# C32F10.8 alanine transaminase, Caenorhabditis elegans [O01685]

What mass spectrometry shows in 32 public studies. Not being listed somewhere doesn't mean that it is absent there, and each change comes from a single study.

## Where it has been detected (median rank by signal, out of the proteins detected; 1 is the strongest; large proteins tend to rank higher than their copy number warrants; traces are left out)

  dauer larva  #180 of 3100 (1 study)
  whole animal  #260 of 4700 (4 studies, 200 to 350)
  whole organism  #310 of 4100 (6 studies, 210 to 970)
  whole body  #250 of 1800 (9 studies, middle half 150 to 370)
  whole body (Caenorhabditis elegans with Salmonella enterica)  #110 of 320 (1 study)
  young adult  #360 of 3000 (4 studies, 240 to 490)
  larva  #390 of 3300 (1 study)
  embryo  #380 of 1900 (1 study)
  gonad  #470 of 2500 (1 study)
  L4 larva  #380 of 1700 (1 study)
  whole worm  #380 of 1400 (1 study)
  adult worm  #510 of 2100 (1 study)
  intestine  #620 of 2100 (1 study)
  germline  #430 of 720 (1 study)

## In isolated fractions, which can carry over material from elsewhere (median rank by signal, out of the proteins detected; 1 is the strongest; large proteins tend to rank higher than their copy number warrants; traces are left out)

  whole-animal lysate, soluble fraction  #230 of 4000 (1 study)
  whole-animal lysate, insoluble fraction  #200 of 2700 (1 study)
  whole animal, insoluble fraction  #370 of 3900 (1 study)
  whole animal, polysomes  #810 of 2900 (1 study)

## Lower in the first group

  L3 larvae (exiting dauer) vs dauer larvae, in whole daf-2(e1370) mutant Caenorhabditis elegans larvae: 2.6× (n=3)
  day 6 vs day 0, wild type, in insoluble protein aggregates from Caenorhabditis elegans: 2.1× (n=3)
  added Hsp16.2 vs no added chaperone, in insoluble fraction of lysate from non-synchronized hsp-17 deletion Caenorhabditis elegans heated at 37 °C: 2× (n=4)
  day 15 vs day 1 of adulthood, wild type, in whole adult C. elegans worms: 2× (n=4)

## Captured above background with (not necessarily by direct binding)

  anti-Lys48-linked polyubiquitin IP vs anti-FLAG control IP, in immunoprecipitates from wild-type Caenorhabditis elegans at day 5 of adulthood: 5.2× (n=3)